**Proteins co-purifying with GFP-tagged clathrin heavy chain in Plasmodium falciparum-infected red blood cells**

Clathrin heavy chain was tagged with GFP in the 3D7 strain of the malaria parasite Plasmodium falciparum. Proteins bound to it were pulled down from infected red blood cells at the trophozoite stage using an anti-GFP nanobody and compared with the same pull-down from untagged 3D7 parasites. Clathrin heavy and light chains form triskelia that assemble into vesicle coats. Adaptor protein complexes link the coat to cargo: AP-1 at the trans-Golgi network and AP-2 in endocytosis. In this parasite, clathrin associates mainly with AP-1, so it had been thought not to take part in the endocytic uptake of host hemoglobin through cytostomes. This study instead found clathrin at cytostome collars, and depleting the heavy chain impaired hemoglobin uptake.

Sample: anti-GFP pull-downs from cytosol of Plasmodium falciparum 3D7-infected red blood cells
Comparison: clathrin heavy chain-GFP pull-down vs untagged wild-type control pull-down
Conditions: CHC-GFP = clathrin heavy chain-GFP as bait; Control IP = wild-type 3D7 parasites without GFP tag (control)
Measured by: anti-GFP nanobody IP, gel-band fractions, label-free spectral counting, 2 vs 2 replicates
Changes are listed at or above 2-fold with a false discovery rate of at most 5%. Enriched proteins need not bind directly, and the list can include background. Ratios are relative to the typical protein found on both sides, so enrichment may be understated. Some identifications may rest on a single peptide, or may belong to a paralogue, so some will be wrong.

Of 1203 proteins tested, 47 were enriched.

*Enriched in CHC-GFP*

| Symbol | Protein | Fold | Same direction in | q |
| --- | --- | --- | --- | --- |
| PFL0930w | Clathrin heavy chain, putative | 370x | 2/2 | 0.001 |
| PFC0900w | T-complex protein 1 epsilon subunit, putative | 26x | 2/2 | 0.01 |
| PFF1155w | Hexokinase | 20x | 2/2 | 0.02 |
| PF07_0033 | Cg4 protein | 19x | 2/2 | 0.03 |
| PFB0635w | T-complex protein 1, putative | 18x | 2/2 | 0.02 |
| PFL1425w | T-complex protein 1, gamma subunit, putative | 16x | 2/2 | 0.03 |
| PF11_0257 | Ethanolamine kinase, putative | 14x | 2/2 | 0.01 |
| PFE1050w | Adenosylhomocysteinase | 14x | 2/2 | 0.008 |
| PF13_0262 | Lysyl-tRNA synthetase | 11x | 2/2 | 0.05 |
| INO1 | Inositol-3-phosphate synthase 1 | 9.3x | 2/2 | 0.02 |
| H45 | Helicase 45 | 7.5x | 2/2 | 0.01 |
| M1AAP | Aminopeptidase N | 5.8x | 2/2 | 0.05 |
| PF14_0486 | Elongation factor 2 | 4.9x | 2/2 | 0.03 |

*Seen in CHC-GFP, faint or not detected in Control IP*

| Gene | Protein name | Replicates detected |
| --- | --- | --- |
| PFE1400c | Beta adaptin protein, putative | 2/2 |
| PF14_0529 | Gamma-adaptin, putative | 2/2 |
| PF14_0569 | ENTH domain-containing protein | 2/2 |
| PF14_0336 | Clathrin light chain | 2/2 |
| PF14_0493 | Sortilin, putative | 2/2 |
| PF13_0062 | Clathrin-adaptor medium chain, putative | 2/2 |
| HOP | Hsp70-Hsp90 organising protein | 2/2 |
| PFI0755c | 6-phosphofructokinase, putative | 2/2 |
| PFE1195w | Karyopherin beta | 2/2 |
| MAL13P1.283 | T-complex protein 1 subunit delta | 2/2 |
| PF11_0331 | T-complex protein 1 subunit alpha | 2/2 |
| PF10_0115 | QF122 antigen | 2/2 |
| MAL3P3.6 | T-complex protein 1 subunit eta | 2/2 |
| PF14_0111 | DnaJ protein, putative | 2/2 |
| PFC0285c | T-complex protein beta subunit, putative | 2/2 |
| UAP56 | DEAD box helicase, UAP56 | 2/2 |
| PF11_0187 | Clathrin assembly protein AP19, putative | 2/2 |
| PF13_0257 | Glutamate--tRNA ligase, putative | 2/2 |
| PFF0430w | Chaperone, putative | 2/2 |
| PF14_0401 | tRNA binding protein, putative | 2/2 |
| PF14_0141 | 60S ribosomal protein L10, putative | 2/2 |
| PF10_0340 | Methionine-tRNA ligase, putative | 2/2 |
| ARF1 | ADP-ribosylation factor 1 | 2/2 |
| PFI0180w | Alpha tubulin | 2/2 |
| PFD0880w | Proteasome regulatory component, putative | 2/2 |
| PF14_0632 | 26S proteasome subunit, putative | 2/2 |
| PF13_0179 | Isoleucine-tRNA ligase, putative | 2/2 |
| PFF0940c | Cell division cycle protein 48 homologue, putative | 2/2 |
| SHMT | Serine hydroxymethyltransferase | 2/2 |
| PFL1845c | Calcyclin binding protein, putative | 2/2 |
| Rab1b |  | 2/2 |
| PFE1370w | Hsp70 interacting protein, putative | 2/2 |
| PF14_0341 | Glucose-6-phosphate isomerase | 2/2 |
| PF14_0775 | DIX domain-containing protein, putative | 2/2 |

Besides the bait, clathrin light chain, beta- and gamma-adaptin, an adaptor medium chain, sortilin and an ENTH-domain protein appear only in the tagged pull-down, which points to clathrin coats built with AP-1. Several subunits of the TCP-1 (CCT) chaperonin are also strongly enriched; they may be folding the large tagged bait rather than taking part in vesicle traffic. The material is whole infected red cells, so human host proteins are present in both pull-downs.